# Fission yeast proteome after 3 h of thiamine-induced slp1 repression compared with untreated cells

The fission yeast strain carries the APC/C activator slp1 (the Cdc20 homolog) under the thiamine-repressible p41-nmt1 promoter. Cells were kept in minimal medium for 3 h either with 15 µM thiamine, which shuts off slp1 and arrests cells in metaphase, or without it. Thiamine also represses the cell's own thiamine-biosynthesis and uptake genes regardless of slp1.

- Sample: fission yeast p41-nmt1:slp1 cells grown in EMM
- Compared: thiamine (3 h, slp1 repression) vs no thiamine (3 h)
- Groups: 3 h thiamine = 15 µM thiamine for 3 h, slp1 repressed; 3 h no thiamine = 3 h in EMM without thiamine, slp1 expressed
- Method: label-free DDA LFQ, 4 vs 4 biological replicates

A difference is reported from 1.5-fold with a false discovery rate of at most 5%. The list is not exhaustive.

Of 2209 proteins compared, 136 were higher and 70 lower in “3 h thiamine” than in “3 h no thiamine”.

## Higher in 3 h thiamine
- exg1 Glucan 1,3-beta-glucosidase 1 | 29x, 4/4 agree
- SPAPB1E7.04c Chitinase-like protein PB1E7.04c | 9.5x, 4/4 agree
- skb15 Shk1 kinase-binding protein 15 | 7.4x, 4/4 agree
- gas5 1,3-beta-glucanosyltransferase gas5 | 5.3x, 4/4 agree
- SPBC4F6.12 LIM domain-containing protein C4F6.12 | 5.3x, 4/4 agree
- ecm33 Cell wall protein ecm33 | 4.6x, 4/4 agree
- msh6 DNA mismatch repair protein msh6 | 4.1x, 4/4 agree
- cdc22 Ribonucleoside-diphosphate reductase large chain | 4.1x, 4/4 agree
- gal1 Galactokinase | 3.9x, 4/4 agree
- SPAC1071.09c Uncharacterized J domain-containing protein SPAC1071.09c | 3.7x, 4/4 agree
- aah1 Alpha-amylase 1 | 3.6x, 4/4 agree
- vps74 Vacuolar protein sorting-associated protein 74 | 3.6x, 4/4 agree
- fkh2 Fork head protein homolog 2 | 3.4x, 4/4 agree
- ubc15 Ubiquitin-conjugating enzyme E2 15 | 3.2x, 3/3 agree
- psm3 Structural maintenance of chromosomes protein 3 | 3.1x, 4/4 agree
- klp8 Kinesin-like protein 8 | 3x, 4/4 agree
- ssb1 Replication factor A protein 1 | 2.9x, 4/4 agree
- eng1 Primary septum glucan endo-1,3-beta-D-glucosidase | 2.9x, 4/4 agree
- mod5 Cell polarity protein mod5 | 2.8x, 3/3 agree
- alg1 Chitobiosyldiphosphodolichol beta-mannosyltransferase | 2.8x, 4/4 agree
- SPBP23A10.11c Probable circularly permuted 1,3-beta-glucanase P23A10.11c YJL171C | 2.8x, 4/4 agree
- spm1 Mitogen-activated protein kinase spm1 | 2.8x, 4/4 agree
- SPAC2C4.04c UPF0538 protein C2C4.04c | 2.7x, 4/4 agree
- bet1 Protein transport protein bet1 | 2.7x, 4/4 agree
- les1 Nuclear bridge Ish domain protein les1 | 2.7x, 4/4 agree
- SPBC32F12.10 Phosphoglucomutase | 2.6x, 4/4 agree
- cdc15 Cell division control protein 15 | 2.6x, 4/4 agree
- dao1 D-amino-acid oxidase | 2.5x, 4/4 agree
- SPCC338.12 Uncharacterized protein C338.12 | 2.4x, 4/4 agree
- mob1 Maintenance of ploidy protein mob1 | 2.4x, 4/4 agree
- gas1 1,3-beta-glucanosyltransferase gas1 | 2.4x, 4/4 agree
- lsd90 Protein lsd90 | 2.3x, 4/4 agree
- trm10 tRNA (guanine(9)-N1)-methyltransferase | 2.3x, 4/4 agree
- imp2 Septation protein imp2 | 2.3x, 4/4 agree
- fyu1 Probable UTP--glucose-1-phosphate uridylyltransferase | 2.2x, 4/4 agree
- SPAC644.05c Probable deoxyuridine 5'-triphosphate nucleotidohydrolase | 2.2x, 4/4 agree
- SPAC17G8.02 Uncharacterized protein C17G8.02 | 2.2x, 4/4 agree
- csh3 Protein csh3 | 2.1x, 4/4 agree
- tfg1 Transcription initiation factor IIF subunit alpha | 2.1x, 2/2 agree
- SPBP16F5.06 Uncharacterized RNA-binding protein P16F5.06 | 2.1x, 4/4 agree
- isp6 Sexual differentiation process putative subtilase-type proteinase isp6 | 2.1x, 4/4 agree
- dnf2 Phospholipid-transporting ATPase dnf2 | 2.1x, 4/4 agree
- gpd3 Glyceraldehyde-3-phosphate dehydrogenase 2 | 2.1x, 4/4 agree
- pbr1 Uncharacterized oxidoreductase pbr1 | 2.1x, 4/4 agree
- SPCC1223.01 E3 ubiquitin-protein ligase hel2 | 2.1x, 4/4 agree
- sid2 Serine/threonine-protein kinase sid2 | 2.1x, 4/4 agree
- dcn1 Defective in cullin neddylation protein 1 | 2x, 4/4 agree
- pi053 Probable transcriptional regulatory protein C8D2.12c | 2x, 4/4 agree
- SPBC725.10 Translocator protein homolog | 2x, 4/4 agree
- psy1 Syntaxin-like protein psy1 | 2x, 4/4 agree
- osh3 Oxysterol-binding protein homolog C23H4.01c | 2x, 4/4 agree
- hse1 Class E vacuolar protein-sorting machinery protein hse1 | 2x, 4/4 agree
- SPBC725.03 Uncharacterized protein C725.03 | 2x, 4/4 agree
- rim1 Single-stranded DNA-binding protein rim1, mitochondrial | 2x, 4/4 agree
- mac1 Membrane-anchored protein 1 | 1.9x, 4/4 agree
- SPCC330.03c Uncharacterized heme-binding protein C330.03c | 1.9x, 4/4 agree
- psp3 Subtilase-type proteinase psp3 | 1.9x, 4/4 agree
- trs31 Transport protein particle subunit trs31 | 1.9x, 4/4 agree
- tpp2 Tripeptidyl-peptidase 2 homolog | 1.9x, 4/4 agree
- SPCC965.04c ATP-dependent zinc metalloprotease YME1 homolog | 1.9x, 4/4 agree
- mug33 Meiotically up-regulated gene 33 protein | 1.9x, 4/4 agree
- SPAC644.09 Pyridoxal phosphate homeostasis protein | 1.8x, 4/4 agree
- SPBC28F2.08c Putative ERAD-associated E3 ubiquitin-protein ligase component | 1.8x, 4/4 agree
- SPBC17G9.06c Putative lysine N-acyltransferase C17G9.06c | 1.8x, 4/4 agree
- pin1 Peptidyl-prolyl cis-trans isomerase pin1 | 1.8x, 4/4 agree
- SPAC5H10.09c Probable 3-methyl-2-oxobutanoate hydroxymethyltransferase | 1.8x, 2/2 agree
- ccr4 CCR4-Not complex 3'-5'-exoribonuclease subunit Ccr4 | 1.8x, 4/4 agree
- SPBC2D10.04 Putative arrestin-related trafficking adapter C2D10.04 | 1.8x, 4/4 agree
- itr2 Myo-inositol transporter 2 | 1.8x, 4/4 agree
- pkd2 TRP-like ion channel pkd2 | 1.8x, 4/4 agree
- SPBC651.09c RNA polymerase-associated protein C651.09c | 1.8x, 4/4 agree
- isu1 Iron sulfur cluster assembly protein 1, mitochondrial | 1.8x, 4/4 agree
- scw1 Cell wall integrity protein scw1 | 1.8x, 4/4 agree
- SPAC23A1.14c Uncharacterized trans-sulfuration enzyme C23A1.14c | 1.8x, 4/4 agree
- vps53 Vacuolar protein sorting-associated protein 53 | 1.7x, 3/3 agree
- SPAC3F10.08c Uncharacterized protein C3F10.08c | 1.7x, 4/4 agree
- SPCC777.12c Uncharacterized protein C777.12c | 1.7x, 4/4 agree
- taf7 Transcription initiation factor TFIID subunit 7 | 1.7x, 2/2 agree
- ssa1 Probable heat shock protein ssa1 | 1.7x, 4/4 agree
- stm1 Vacuolar arginine/histidine antiporter stm1 | 1.7x, 4/4 agree
- bgs4 1,3-beta-glucan synthase component bgs4 | 1.7x, 4/4 agree
- ksp1 Serine/threonine-protein kinase ksp1 | 1.7x, 4/4 agree
- ubp6 Ubiquitin carboxyl-terminal hydrolase 6 | 1.7x, 4/4 agree
- mug161 CWF19-like protein mug161 | 1.6x, 4/4 agree
- hsp3106 Glutathione-independent glyoxalase DJ-1 | 1.6x, 4/4 agree
- chr4 Chitin synthase regulatory factor 4 | 1.6x, 4/4 agree
- glo2 Probable hydroxyacylglutathione hydrolase glo2 | 1.6x, 4/4 agree
- ubx2 UBX domain-containing protein 2 | 1.6x, 4/4 agree
- cmb1 Cytosine-containing mismatch-binding protein 1 | 1.6x, 4/4 agree
- cwf2 Pre-mRNA-splicing factor cwf2 | 1.6x, 4/4 agree
- SPAC13C5.05c Phosphoacetylglucosamine mutase 1 | 1.6x, 4/4 agree
- SPAC24C9.06c Aconitate hydratase, mitochondrial | 1.6x, 4/4 agree
- vid27 Vacuolar import and degradation protein 27 | 1.6x, 4/4 agree
- xks1 Xylulose kinase | 1.6x, 4/4 agree
- csx2 Protein csx2 | 1.6x, 4/4 agree
- cfr1 Cell fusion protein cfr1 | 1.6x, 4/4 agree
- hem14 Protoporphyrinogen oxidase | 1.6x, 4/4 agree
- svp26 Protein svp26 | 1.6x, 4/4 agree
- cap1 Adenylyl cyclase-associated protein | 1.6x, 4/4 agree
- aca1 N-acetyltransferase aca1 | 1.6x, 4/4 agree
- gms1 UDP-galactose transporter | 1.6x, 4/4 agree
- SPAC17C9.06 SAM50-like protein SPAC17C9.06 | 1.6x, 4/4 agree
- SPAC6F12.06 Rho GDP-dissociation inhibitor | 1.6x, 4/4 agree
- yip5 Protein YIP5 | 1.6x, 4/4 agree
- SPAC1D4.02c Uncharacterized protein C1D4.02c | 1.6x, 4/4 agree
- ubp2 Probable ubiquitin carboxyl-terminal hydrolase 2 | 1.6x, 4/4 agree
- SPBC31F10.16 Uncharacterized protein C31F10.16 | 1.6x, 4/4 agree
- SPBC25B2.10 Universal stress protein A family protein C25B2.10 | 1.6x, 4/4 agree
- SPBC1773.01 Uncharacterized WD repeat-containing protein C1773.01 | 1.6x, 4/4 agree
- tea3 Tip elongation aberrant protein 3 | 1.5x, 2/2 agree
- ppn1 Endopolyphosphatase | 1.5x, 2/2 agree
- rsd1 RNA-binding protein rsd1 | 1.5x, 4/4 agree
- gid8 GID complex subunit 8 | 1.5x, 4/4 agree
- get4 Golgi to ER traffic protein 4 | 1.5x, 4/4 agree
- SPBC365.11 GRIP and coiled-coil domain-containing protein C365.11 | 1.5x, 4/4 agree
- bgs1 1,3-beta-glucan synthase component bgs1 | 1.5x, 4/4 agree
- SPCC191.01 Uncharacterized protein C191.01 | 1.5x, 4/4 agree
- ssd1 Succinate-semialdehyde dehydrogenase [NADP(+)] 1 | 1.5x, 4/4 agree
- rga8 Rho-GTPase-activating protein 8 | 1.5x, 4/4 agree
- SPBC18E5.07 Uncharacterized serine-rich protein C18E5.07 | 1.5x, 4/4 agree
- SPAPB1A10.13 Uncharacterized protein PB1A10.13 | 1.5x, 4/4 agree
- sdh3 Succinate dehydrogenase cytochrome B subunit, mitochondrial | 1.5x, 3/3 agree
- tpi1 Triosephosphate isomerase | 1.5x, 4/4 agree
- sds23 Protein sds23/moc1 | 1.5x, 4/4 agree
- mss116 ATP-dependent RNA helicase mss116, mitochondrial | 1.5x, 4/4 agree
- SPAC8C9.04 Meiotically up-regulated protein C8C9.04 | 1.5x, 4/4 agree
- SPAP8A3.06 Splicing factor U2AF 23 kDa subunit | 1.5x, 4/4 agree
- ain1 Alpha-actinin-like protein 1 | 1.5x, 4/4 agree
- rna1 Ran GTPase-activating protein 1 | 1.5x, 4/4 agree
- app1 Protein app1 | 1.5x, 4/4 agree

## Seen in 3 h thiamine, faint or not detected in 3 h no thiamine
- yox1 MBF complex negative regulatory component yox1 | 4/4 replicates
- cdc123 Translation initiation factor eIF2 assembly protein | 4/4 replicates
- mei2 Meiosis protein mei2 | 4/4 replicates
- his5 Imidazoleglycerol-phosphate dehydratase | 4/4 replicates
- SPBC31F10.17c Uncharacterized protein C31F10.17c | 4/4 replicates
- ace2 Metallothionein expression activator | 4/4 replicates

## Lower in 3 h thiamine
- mcm6 DNA replication licensing factor mcm6 | 4.5x, 4/4 agree
- nmt1 4-amino-5-hydroxymethyl-2-methylpyrimidine phosphate synthase | 4.4x, 4/4 agree
- cox20 Cytochrome c oxidase assembly protein cox20, mitochondrial | 3.8x, 4/4 agree
- SPBC8E4.01c Putative inorganic phosphate transporter C8E4.01c | 3.4x, 4/4 agree
- thi9 Thiamine transporter thi9 | 3.1x, 4/4 agree
- SPCPB1C11.03 Uncharacterized transporter PB1C11.03 | 3x, 4/4 agree
- ubp12 Probable ubiquitin carboxyl-terminal hydrolase 12 | 2.8x, 4/4 agree
- snf21 Chromatin structure-remodeling complex subunit snf21 | 2.5x, 4/4 agree
- pho1 Acid phosphatase | 2.4x, 4/4 agree
- thi2 Thiamine thiazole synthase | 2.3x, 4/4 agree
- puf3 mRNA-binding protein puf3 | 2.3x, 2/2 agree
- SPBC146.08c S1-like domain-containing protein C146.08c | 2.3x, 4/4 agree
- SPBC530.07c Uncharacterized protein C530.07c | 2.1x, 4/4 agree
- SPCC162.03 Uncharacterized oxidoreductase C162.03 | 2x, 4/4 agree
- pho4 Thiamine-repressible acid phosphatase pho4 | 2x, 4/4 agree
- spd2 S-phase delaying protein 2 | 2x, 4/4 agree
- SPBC1604.04 Uncharacterized mitochondrial carrier C1604.04 | 1.9x, 4/4 agree
- SPAP7G5.06 Uncharacterized amino-acid permease P7G5.06 | 1.9x, 4/4 agree
- img1 Large ribosomal subunit protein bL19m | 1.9x, 2/2 agree
- ppk3 Protein kinase domain-containing protein ppk3 | 1.9x, 4/4 agree
- SPCC162.02c Uncharacterized protein C162.02c | 1.9x, 4/4 agree
- ure1 Urease | 1.9x, 4/4 agree
- SPBP8B7.18c Putative hydroxymethylpyrimidine/phosphomethylpyrimidine kinase 2 | 1.9x, 4/4 agree
- spp1 DNA primase small subunit | 1.9x, 2/2 agree
- SPAPB17E12.14c Probable 6-phosphofructo-2-kinase PB17E12.14c | 1.9x, 4/4 agree
- hht1/hht3 Histone H3.1/H3.2 | 1.8x, 4/4 agree
- SPBC16E9.10c Uncharacterized AAA domain-containing protein C16E9.10c | 1.8x, 4/4 agree
- SPCC794.03 Uncharacterized amino-acid permease C794.03 | 1.8x, 4/4 agree
- nsa2 Ribosome biogenesis protein nsa2 | 1.8x, 4/4 agree
- nup60 Nucleoporin nup60 | 1.8x, 4/4 agree
- SPAC869.05c Probable sulfate permease C869.05c | 1.8x, 4/4 agree
- gas2 1,3-beta-glucanosyltransferase gas2 | 1.7x, 4/4 agree
- msp1 Dynamin-like GTPase msp1, mitochondrial | 1.7x, 2/2 agree
- nop58 Nucleolar protein 58 | 1.7x, 4/4 agree
- SPAC22G7.10 Pre-mRNA polyadenylation factor fip1 | 1.7x, 4/4 agree
- SPBC56F2.08c Pumilio domain-containing protein C56F2.08c | 1.7x, 4/4 agree
- plb2 Probable lysophospholipase 2 | 1.7x, 4/4 agree
- SPCC1840.08c Uncharacterized protein C1840.08c | 1.7x, 4/4 agree
- ino80 Chromatin-remodeling ATPase INO80 | 1.7x, 4/4 agree
- SPBC1709.03 Uncharacterized endoplasmic reticulum membrane protein C1709.03 | 1.6x, 4/4 agree
- dbp10 ATP-dependent RNA helicase dbp10 | 1.6x, 4/4 agree
- tnr3 Thiamine pyrophosphokinase | 1.6x, 4/4 agree
- SPBC1289.13c Uncharacterized alpha-1,2-galactosyltransferase C1289.13c | 1.6x, 3/3 agree
- cwf10 Pre-mRNA-splicing factor cwf10 | 1.6x, 4/4 agree
- SPBC1105.01 Uncharacterized protein C1105.01 | 1.6x, 4/4 agree
- ypp1 Putative cargo-transport protein ypp1 | 1.6x, 4/4 agree
- vht1 Vitamin H transporter 1 | 1.6x, 4/4 agree
- SPBC83.13 Uncharacterized mitochondrial carrier C83.13 | 1.6x, 4/4 agree
- hem1 5-aminolevulinate synthase, mitochondrial | 1.6x, 4/4 agree
- msa1 Multicopy suppressor of sporulation protein msa1 | 1.6x, 4/4 agree
- SPBC887.12 Phospholipid-transporting ATPase C887.12 | 1.6x, 3/3 agree
- rpl3702/rpl3703 Large ribosomal subunit protein eL37B | 1.6x, 4/4 agree
- SPBP4H10.18c Uncharacterized protein P4H10.18c | 1.6x, 4/4 agree
- ymc1 Glutamate/glycine mitochondrial carrier ymc1 | 1.6x, 4/4 agree
- SPCC16C4.02c Uncharacterized protein C16C4.02c | 1.6x, 2/2 agree
- dre2 Fe-S cluster assembly protein dre2 | 1.6x, 4/4 agree
- nup124 Nucleoporin nup124 | 1.6x, 4/4 agree
- uch2 Ubiquitin carboxyl-terminal hydrolase 2 | 1.6x, 4/4 agree
- ubp14 Ubiquitin carboxyl-terminal hydrolase 14 | 1.6x, 4/4 agree
- cip2 RNA-binding post-transcriptional regulator cip2 | 1.6x, 4/4 agree
- rds1 Protein rds1 | 1.6x, 4/4 agree
- thi4 Probable thiamine biosynthetic bifunctional enzyme | 1.5x, 4/4 agree
- SPBC11C11.10 tRNA pseudouridine synthase 4 | 1.5x, 2/2 agree
- snz1 Probable pyridoxal 5'-phosphate synthase subunit PDX1 | 1.5x, 4/4 agree
- SPAC1093.02 Probable pyridoxamine 5'-phosphate oxidase | 1.5x, 4/4 agree
- isp7 Sexual differentiation process protein isp7 | 1.5x, 4/4 agree
- ups1 Uroporphyrinogen-III synthase | 1.5x, 3/3 agree
- mcs4 Response regulator mcs4 | 1.5x, 4/4 agree
- spe1 Ornithine decarboxylase | 1.5x, 4/4 agree
- mep33 mRNA export protein 33 | 1.5x, 4/4 agree

Enzymes that degrade the septum and remodel the cell wall dominate the increases, among them exg1, gas5, eng1 and ecm33, together with the cytokinesis protein cdc15. The transcription factor ace2, which controls cell separation, was detected only in the thiamine-treated cells. Several of the decreases are thiamine-repressible proteins such as nmt1, thi2, thi9 and pho4, so they report the added vitamin rather than the mitotic block.